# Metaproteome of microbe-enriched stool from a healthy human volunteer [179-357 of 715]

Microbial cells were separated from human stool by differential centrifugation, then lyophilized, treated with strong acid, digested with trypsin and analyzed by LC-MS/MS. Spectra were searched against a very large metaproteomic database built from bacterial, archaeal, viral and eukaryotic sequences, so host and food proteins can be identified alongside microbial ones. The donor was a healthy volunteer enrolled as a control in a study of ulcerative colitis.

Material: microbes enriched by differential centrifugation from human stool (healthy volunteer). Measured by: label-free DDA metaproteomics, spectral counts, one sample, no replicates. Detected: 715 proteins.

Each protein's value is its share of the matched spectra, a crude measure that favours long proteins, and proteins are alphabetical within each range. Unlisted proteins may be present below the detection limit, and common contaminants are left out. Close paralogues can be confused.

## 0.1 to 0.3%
gene_name,description,matched_species
A0A346FUV6,"Pyruvate, phosphate dikinase",Clostridioides difficile
AMY2B,Alpha-amylase 2B,Homo sapiens
APC1461_0378,L-ribulose-5-phosphate 4-epimerase,Bifidobacterium longum
Brittle-2,Glucose-1-phosphate adenylyltransferase,Zea mays
CA_C2229,Pyruvate:ferredoxin oxidoreductase,Clostridium acetobutylicum
CEACAM6,Cell adhesion molecule CEACAM6,Homo sapiens
CELA3B,Chymotrypsin-like elastase family member 3B,Homo sapiens
CL2_03670,Nitrogen fixation protein NifU,Anaerostipes hadrus
CL2_23160,D-lactate dehydrogenase,Anaerostipes hadrus
CPA2,Carboxypeptidase A2,Homo sapiens
Cphy_2934,"Glutamate synthase (NADPH), homotetrameric",Lachnoclostridium phytofermentans
Cphy_3558,Pyruvate:ferredoxin oxidoreductase,Lachnoclostridium phytofermentans
Cphy_3816,Rubrerythrin,Lachnoclostridium phytofermentans
Cphy_3925,Aldehyde-alcohol dehydrogenase,Lachnoclostridium phytofermentans
CYP,Peptidyl-prolyl cis-trans isomerase,Zea mays
dnaK,Chaperone protein DnaK,Streptococcus thermophilus
DO83_13265,Aspartate-semialdehyde dehydrogenase,Anaerostipes hadrus
DXC85_06765,Extracellular solute-binding protein,Bifidobacterium longum
fusA,Elongation factor G,Clostridium acetobutylicum
GLB1,Globulin-1 S allele,Zea mays
groL,Chaperonin GroEL,Anaerostipes hadrus
guaB,Inosine-5'-monophosphate dehydrogenase,Anaerostipes hadrus
HBD,Hemoglobin subunit delta,Homo sapiens
IGHA2,Immunoglobulin heavy constant alpha 2,Homo sapiens
KY290_015882,14-3-3 domain-containing protein,Solanum tuberosum
KY290_028003,Histidine kinase/HSP90-like ATPase domain-containing protein,Solanum tuberosum
KY290_035845,Fructose-bisphosphate aldolase,Solanum tuberosum
ldh,L-lactate dehydrogenase,Bifidobacterium longum
LOC100274142,Dirigent protein,Zea mays
LYZ,Lysozyme C,Homo sapiens
manX,PTS system mannose-specific EIIAB component,Anaerostipes hadrus
O49150,Lipoxygenase,Solanum tuberosum
P0DOX8,Immunoglobulin lambda-1 light chain,Homo sapiens
P15478,Patatin-T5,Solanum tuberosum
P37842,Multicystatin,Solanum tuberosum
pat2-k3,Patatin-2-Kuras 3,Solanum tuberosum
pfo,Pyruvate:ferredoxin oxidoreductase,Clostridioides difficile
pgk,Phosphoglycerate kinase,Bifidobacterium longum
Q41741,Eukaryotic initiation factor 4A,Zea mays
RBI15_04045,Glutamine synthetase III,Anaerostipes hadrus
rbr3A_2,NADH peroxidase,Clostridioides difficile
rplA,Large ribosomal subunit protein uL1,Bifidobacterium longum
rplC,Large ribosomal subunit protein uL3,Anaerostipes hadrus
rplD,Large ribosomal subunit protein uL4,Bifidobacterium longum
rplJ,Large ribosomal subunit protein uL10,Bifidobacterium longum
rplL,Large ribosomal subunit protein bL12,Anaerostipes hadrus
rplL,Large ribosomal subunit protein bL12,Bifidobacterium longum
rpoA,DNA-directed RNA polymerase subunit alpha,Bifidobacterium longum
rpoA,DNA-directed RNA polymerase subunit alpha,Lachnoclostridium phytofermentans
rpoC,DNA-directed RNA polymerase subunit beta',Lachnoclostridium phytofermentans
rpsB,Small ribosomal subunit protein uS2,Anaerostipes hadrus
rpsD,Small ribosomal subunit protein uS4,Anaerostipes hadrus
rpsD,Small ribosomal subunit protein uS4,Bifidobacterium longum
rpsE,Small ribosomal subunit protein uS5,Clostridioides difficile
rpsG,Small ribosomal subunit protein uS7,Anaerostipes hadrus
rpsG,Small ribosomal subunit protein uS7,Clostridioides difficile
rpsH,Small ribosomal subunit protein uS8,Lachnoclostridium phytofermentans
rpsJ,Small ribosomal subunit protein uS10,Clostridium acetobutylicum
rpsK,Small ribosomal subunit protein uS11,Clostridioides difficile
spoVT,Stage V sporulation protein T,Clostridioides difficile
SRI,Sorcin,Homo sapiens
tal,Probable transaldolase,Anaerostipes hadrus
TMPRSS15,Enteropeptidase,Homo sapiens
TUBA2,Tubulin alpha-2 chain,Zea mays
tuf,Elongation factor Tu,Clostridium beijerinckii
ydbD_2,Putative manganese catalase,Clostridium beijerinckii
ZEAMMB73_Zm00001d021421,UTP--glucose-1-phosphate uridylyltransferase,Zea mays

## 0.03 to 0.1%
gene_name,name,organism
ACTG1,"Actin, cytoplasmic 2",Homo sapiens
ACY1,Aminoacylase-1,Homo sapiens
ANT,"ADP,ATP carrier protein, mitochondrial",Solanum tuberosum
ANXA11,Annexin A11,Homo sapiens
ANXA4,Annexin A4,Homo sapiens
APA1,Aspartic proteinase A1,Arabidopsis thaliana
APC1461_0045,DNA polymerase III subunit beta,Bifidobacterium longum
APC1461_1358,Cell wall synthesis protein Wag31,Bifidobacterium longum
APC1503_1710,Universal stress protein,Bifidobacterium longum
APOD,Apolipoprotein D,Homo sapiens
AZGP1,Zinc-alpha-2-glycoprotein,Homo sapiens
CAM2,Calmodulin-2,Arabidopsis thaliana
CEACAM7,Cell adhesion molecule CEACAM7,Homo sapiens
CL2_08640,Phosphoribosylformylglycinamidine synthase,Anaerostipes hadrus
CL2_18020,"PTS system IID component, Man family (TC 4.A.6)",Anaerostipes hadrus
Cphy_0127,"Transcriptional regulator, AbrB family",Lachnoclostridium phytofermentans
Cphy_1115,Serine--tRNA ligase,Lachnoclostridium phytofermentans
Cphy_1179,Alcohol dehydrogenase zinc-binding domain protein,Lachnoclostridium phytofermentans
CPN60B1,"Chaperonin 60 subunit beta 1, chloroplastic",Arabidopsis thaliana
CUZD1,CUB and zona pellucida-like domain-containing protein 1,Homo sapiens
DFH45_002773,Pyruvate:ferredoxin oxidoreductase,Clostridium beijerinckii
DHAR,Dehydroascorbate reductase,Solanum tuberosum
dnaK,Chaperone protein DnaK,Clostridium beijerinckii
dnaK,Chaperone protein DnaK,Clostridioides difficile
DWV59_05525,Carbohydrate kinase,Bifidobacterium longum
eno,Enolase,Clostridium beijerinckii
ENO1,Enolase 1,Zea mays
ENO1,Enolase 1,Saccharomyces cerevisiae
ENO2,Enolase 2,Zea mays
EPX,Eosinophil peroxidase,Homo sapiens
ERS852425_02805,Methylmalonyl-CoA carboxyltransferase 5S subunit,Anaerostipes hadrus
etfB_3,Electron transfer flavoprotein small subunit,Anaerostipes hadrus
fabG_2,3-oxoacyl-[acyl-carrier-protein] reductase FabG,Anaerostipes hadrus
fadB2,3-hydroxybutyryl-CoA dehydrogenase,Anaerostipes hadrus
fbaA_1,Fructose-bisphosphate aldolase,Anaerostipes hadrus
ftsZ,Cell division protein FtsZ,Lachnoclostridium phytofermentans
fusA,Elongation factor G,Streptococcus thermophilus
gap,Glyceraldehyde-3-phosphate dehydrogenase,Clostridium beijerinckii
gapA,Glyceraldehyde-3-phosphate dehydrogenase,Clostridioides difficile
GAPC3,"Glyceraldehyde-3-phosphate dehydrogenase 3, cytosolic",Zea mays
gdhA,Glutamate dehydrogenase,Streptococcus thermophilus
glyQS,Glycine--tRNA ligase,Lachnoclostridium phytofermentans
groEL,Chaperonin GroEL,Clostridium acetobutylicum
GS08_06305,ABC transporter substrate-binding protein,Bifidobacterium longum
ilvE,branched-chain-amino-acid transaminase,Anaerostipes hadrus
ITLN2,Intelectin-2,Homo sapiens
KEC93_02660,Alpha/beta-type small acid-soluble spore protein,Clostridium beijerinckii
KY290_003313,Peptidyl-prolyl cis-trans isomerase,Solanum tuberosum
KY290_012106,Uncharacterized protein,Solanum tuberosum
KY290_018065,Uncharacterized protein,Solanum tuberosum
KY290_019440,Lipoxygenase,Solanum tuberosum
KY290_037747,malate dehydrogenase,Solanum tuberosum
lacZ,Beta-galactosidase,Streptococcus thermophilus
ldh,L-lactate dehydrogenase,Streptococcus thermophilus
LGALS3,Galectin-3,Homo sapiens
LOC100273311,Aspartate aminotransferase,Zea mays
LOC102582578,PR10,Solanum tuberosum
LOC102605393,"Cytochrome c1-1, heme protein, mitochondrial",Solanum tuberosum
mdeA,Methionine gamma-lyase,Anaerostipes hadrus
MS1,5-methyltetrahydropteroyltriglutamate--homocysteine methyltransferase 1,Arabidopsis thaliana
MYH2,Myosin-2,Homo sapiens
Os05g0140800,Glucose and ribitol dehydrogenase,Zea mays
P10691,Sucrose synthase,Solanum tuberosum
pflB_1,Formate acetyltransferase,Anaerostipes hadrus
pgcA,Phosphoglucomutase,Anaerostipes hadrus
PI-1,Serine protease inhibitor,Solanum tuberosum
pnp,Polyribonucleotide nucleotidyltransferase,Bifidobacterium longum
PPI3A4,PIN-I protein,Solanum tuberosum
psbA,Photosystem II protein D1,Solanum tuberosum
Q2MY39,Patatin-12,Solanum tuberosum
Q2MY56,Patatin group D-2,Solanum tuberosum
Q8S393,Aspartic proteinase inhibitor P1E9,Solanum tuberosum
Q8W144,Putative Kunitz-type tuber invertase inhibitor,Solanum tuberosum
QSOX1,Sulfhydryl oxidase 1,Homo sapiens
raiA,Ribosome hibernation promoting factor,Bifidobacterium longum
rbr1,NADH peroxidase,Anaerostipes hadrus
rpiA,Ribose-5-phosphate isomerase A,Bifidobacterium longum
rplB,Large ribosomal subunit protein uL2,Streptococcus thermophilus
rplJ,Large ribosomal subunit protein uL10,Anaerostipes hadrus
rplL,Large ribosomal subunit protein bL12,Streptococcus thermophilus
rplL,Large ribosomal subunit protein bL12,Clostridioides difficile
rplM,Large ribosomal subunit protein uL13,Clostridium beijerinckii
rplN,Large ribosomal subunit protein uL14,Clostridium beijerinckii
rplO,Large ribosomal subunit protein uL15,Clostridium beijerinckii
rplO,Large ribosomal subunit protein uL15,Bifidobacterium longum
rplQ,Large ribosomal subunit protein bL17,Lachnoclostridium phytofermentans
rplQ,Large ribosomal subunit protein bL17,Bifidobacterium longum
rplU,Large ribosomal subunit protein bL21,Anaerostipes hadrus
rplV,Large ribosomal subunit protein uL22,Bifidobacterium longum
rpoA,DNA-directed RNA polymerase subunit alpha,Clostridioides difficile
rpoC,DNA-directed RNA polymerase subunit beta',Bifidobacterium longum
rpsB,Small ribosomal subunit protein uS2,Clostridium beijerinckii
rpsC,Small ribosomal subunit protein uS3,Clostridioides difficile
rpsE,Small ribosomal subunit protein uS5,Anaerostipes hadrus
rpsE,Small ribosomal subunit protein uS5,Bifidobacterium longum
rpsF,Small ribosomal subunit protein bS6,Bifidobacterium longum
rpsH,Small ribosomal subunit protein uS8,Clostridium beijerinckii
rpsH,Small ribosomal subunit protein uS8,Clostridioides difficile
rpsI,Small ribosomal subunit protein uS9,Anaerostipes hadrus
rpsJ,Small ribosomal subunit protein uS10,Clostridioides difficile
rpsM,Small ribosomal subunit protein uS13,Bifidobacterium longum
rpsS,Small ribosomal subunit protein uS19,Anaerostipes hadrus
rspD1,Small ribosomal subunit protein uS4A,Clostridium acetobutylicum
SAMN04489748_0655,Formate acetyltransferase,Bifidobacterium longum
serC,Phosphoserine aminotransferase,Anaerostipes hadrus
thlA,Acetyl-CoA acetyltransferase,Clostridium acetobutylicum
tig,Trigger factor,Bifidobacterium longum
tig_1,Trigger factor,Anaerostipes hadrus
tsf,Elongation factor Ts,Anaerostipes hadrus
TUBB6,Tubulin beta-6 chain,Zea mays
Zm00014a_014246,Phosphoglycerate kinase,Zea mays
Zm00014a_029767,12S seed storage globulin 2,Zea mays